## Origin recognition complex subunit 6 (Orc6) in Mus musculus

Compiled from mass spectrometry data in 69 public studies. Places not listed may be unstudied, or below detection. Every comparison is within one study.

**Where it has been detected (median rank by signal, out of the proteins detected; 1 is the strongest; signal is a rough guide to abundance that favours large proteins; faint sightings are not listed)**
pluripotent stem cells | rank 2100 of 7000 (1 study)
neural stem cells | rank 2100 of 6000 (2 studies, 1400 to 2900)
embryo | rank 2400 of 5400 (2 studies, 1400 to 3400)
γδT17 cells | rank 2600 of 6100 (1 study)
blood progenitor cells | rank 3200 of 8300 (1 study)
MII oocytes | rank 2700 of 5200 (2 studies)
embryonic stem cells | rank 3000 of 5900 (12 studies, middle half 2400 to 3600)
femur | rank 3100 of 6200 (1 study)
head | rank 3000 of 5800 (1 study)
J774A.1 cells | rank 3300 of 5900 (1 study)
pelvis | rank 3300 of 6100 (1 study)
lung adenocarcinoma cells | rank 3200 of 5500 (1 study)
CD8+ T cells | rank 3700 of 7000 (6 studies, 2400 to 4600)
spleen | rank 4000 of 8300 (2 studies, 3200 to 4800)
lymph node T cells | rank 3700 of 7000 (1 study)
embryonic fibroblasts | rank 3800 of 7300 (4 studies, 2300 to 5600)
round spermatids | rank 3900 of 7000 (1 study)
Neuro-2a cells | rank 4000 of 7200 (2 studies, 3700 to 4200)
forearm bone | rank 3800 of 6400 (1 study)
E0771 cells | rank 3700 of 6000 (1 study)
cytotoxic T cells | rank 3900 of 6300 (2 studies, 3600 to 4200)
ML-1 cells | rank 4100 of 7000 (1 study)
late 1-cell embryo | rank 3600 of 5200 (2 studies, 3500 to 3700)
hematopoietic progenitor cells | rank 4100 of 6600 (1 study)
somites | rank 4400 of 7500 (1 study)
anterior presomitic mesoderm | rank 4400 of 7500 (1 study)
MutuDC cells | rank 4200 of 6400 (1 study)
posterior presomitic mesoderm | rank 4500 of 7400 (1 study)
primary myoblasts | rank 4100 of 6000 (1 study)
spermatocytes | rank 4500 of 7000 (1 study)
T cells | rank 4400 of 6800 (2 studies, 4100 to 4700)
B16-F10 cells | rank 4700 of 7400 (1 study)
activated B cells | rank 4900 of 7800 (2 studies, 4100 to 5800)
spermatogonia | rank 4800 of 7300 (1 study)
C2C12 cells | rank 4800 of 7200 (1 study)
testis | rank 5800 of 8600 (1 study)

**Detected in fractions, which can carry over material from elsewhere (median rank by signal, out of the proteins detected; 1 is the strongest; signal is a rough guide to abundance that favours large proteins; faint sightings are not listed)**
embryonic stem cells, chromatin | rank 1400 of 7900 (1 study)
embryonic stem cells, nucleus | rank 1500 of 6700 (1 study)

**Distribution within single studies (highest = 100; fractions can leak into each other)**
fractions of neural stem cells: nucleus 100, whole 53, cytosol 30

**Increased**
primary B cells from mouse lymph nodes, activated in culture | LPS + IL-4 stimulation vs naive | quantified only in LPS + IL-4 (n=3)
primary B cells from mouse lymph nodes | activated vs naive | quantified only in Activated control (n=3)
CD19+ B cells sorted from lymph nodes of adult C57BL/6 mice | LPS and IL-4 (24 h) vs naive | quantified only in LPS + IL-4 (n=3)
B cells purified from lymph nodes of adult C57BL/6 mice | anti-CD40 (40 h) vs naive | quantified only in CD40 (n=3)
B cells purified from lymph nodes of adult C57BL/6 mice | anti-CD40 + IL-4 (40 h) vs naive | quantified only in CD40 + IL-4 (n=3)
B cells purified from lymph nodes of adult C57BL/6 mice | anti-IgM (40 h) vs naive | quantified only in IgM (n=3)
B cells purified from lymph nodes of adult C57BL/6 mice | anti-IgM + anti-CD40 (40 h) vs naive | quantified only in IgM + CD40 (n=3); this study has 2 more such comparisons
CD8+ T cells from wild-type mice | CD3/CD28 stimulation for 48 h vs not stimulated, Foxk1 knockout | 6.5x (n=4)
allograft tumors of mouse melanoma cells grown in C57BL/6 mice | Ndufs4 knockout vs non-targeting control | 1.6x (n=4)
FACS-sorted microglia from the ipsilateral brain hemisphere of 3-month-old male C57BL/6 mice | TBI with hASC small extracellular vesicles vs sham | quantified only in TBI sEV (n=5)
sorted male germ cells from mouse testis | early diplotene vs late pachytene spermatocytes | 1.9x (n=3)

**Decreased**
splenic B cells from Cd23-cre mice activated for 24 h on CD40L-expressing feeder cells with IL-4 | Eif4a1 knockout vs wild type | 1.7x (n=3)
primary B cells from mouse lymph nodes, activated in culture | rapamycin vs no rapamycin, both with anti-IgM + anti-CD40 + IL-4 | 3.3x (n=3)
primary B cells from mouse lymph nodes | MYCi361 vs untreated, both activated | 3.8x (n=3)
splenic CD23+ B cells from mice, purified and stimulated in vitro | TLR9 ligand added vs none, in wild-type B cells stimulated with anti-IgM and anti-CD40 | 1.7x (n=4)
splenic CD23+ B cells from mice, purified and stimulated in vitro | TLR9 ligand added vs none, in Rock1 knockout B cells stimulated with anti-IgM and anti-CD40 | 2x (n=4)
subcellular fractions of mouse Ba/F3 cells expressing FLT3-ITD in the juxtamembrane domain | midostaurin (100 nM, 24 h) vs untreated | 5.8x (n=3)
cultured Kras-driven mouse cancer cells (PMXS vector control line) | 24 h starvation vs untreated | 1.7x (n=3)
in vitro activated cytotoxic T lymphocytes from mouse, maintained in IL-2 | cycloheximide vs none, during 4.5 h anti-CD3 restimulation, wild type | 1.7x (n=4)
in vitro activated cytotoxic T lymphocytes from mouse, maintained in IL-2 | cycloheximide vs none, during 4.5 h anti-CD3 restimulation, Usp30 knockout | 1.7x (n=4)
mouse embryonic fibroblasts and early iPSC colonies during reprogramming with Yamanaka factors | CYLD-deficient vs wild-type, day 3 of reprogramming | quantified only in WT day 3 (n=3)
cultured early preimplantation embryos of mice | cycloheximide (12 h) vs untreated (12 h) | quantified only in Control 12 h (n=2)
cultured early preimplantation embryos of mice | untreated culture for 12 h vs 0 h | 3.7x (n=2)
mouse embryonic fibroblasts with wild-type eIF2α (S/S) | 200 nM halofuginone (5 h) vs untreated, in eIF2α S/S cells | 1.8x (n=2)
mouse embryonic fibroblasts with non-phosphorylatable eIF2α (S51A, A/A) | 200 nM halofuginone (5 h) vs untreated, in eIF2α A/A cells | 1.7x (n=2)
TRF2ts Trf2-/-;p53-/- mouse embryonic fibroblasts | LB100 vs control shRNA without drug, both after 3 h telomere uncapping at 37 °C | 1.7x (n=3)
mouse E14Tg2a embryonic stem cells | epiblast-like stem cells (72 h) vs 2iL ground state | quantified only in 2iL ground state (n=3)
mouse EPP2 pancreatic cancer cells with doxycycline-induced Cas9 | Ctu1 knockout vs control, both with 50 nM rapamycin | 2x (n=5)
mouse EPP2 pancreatic cancer cells with doxycycline-induced Cas9 | Elp3 knockout vs control, both with 50 nM rapamycin | 1.7x (n=5)
mouse EPP2 pancreatic cancer cells with doxycycline-induced Cas9 | 50 nM rapamycin (40 h) vs DMSO in Ctu1 knockout cells | 1.8x (n=5)
MutuDC dendritic cell line from mouse | CpG vs mock | 2.4x (n=3)
sorted male germ cells from mouse testis | zygotene vs leptotene spermatocytes | 1.8x (n=3)
sorted male germ cells from mouse testis | early pachytene vs zygotene spermatocytes | 2x (n=3)
spleen of C57BL/6J mice | 4 weeks vs 1 week of age | 2.4x (n=10)

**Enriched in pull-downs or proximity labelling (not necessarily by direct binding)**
nuclear extracts of mouse embryonic stem cells incubated with beads | Klf2 pull-down vs control pull-down | 2.5x (n=2, technical repeats)

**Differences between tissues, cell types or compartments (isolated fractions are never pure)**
mouse neural stem cells | nucleus vs whole cell input | 1.9x higher (n=4)
mouse neural stem cells | nucleus vs cytosol | 3.2x higher (n=4)

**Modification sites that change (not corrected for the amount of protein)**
S206 phosphorylation (Q9WUJ8): mouse Ba/F3 cells expressing FLT3-ITD with the insertion in the juxtamembrane domain | quizartinib (24 h) vs untreated | 2.5x lower (n=4)
S206 phosphorylation (Q9WUJ8): ULK1/ULK2 double knockout mouse embryonic fibroblasts | HBSS starvation (1 h) vs fed DMEM, in ULK1-re-expressing cells | 1.8x lower (n=5)
S206 phosphorylation (Q9WUJ8): mouse NMuMG mammary epithelial cells stably expressing the indicated construct | Fgfr2 lacking exon 18 vs full-length Fgfr2 | quantified only in Fgfr2-dE18 (n=4)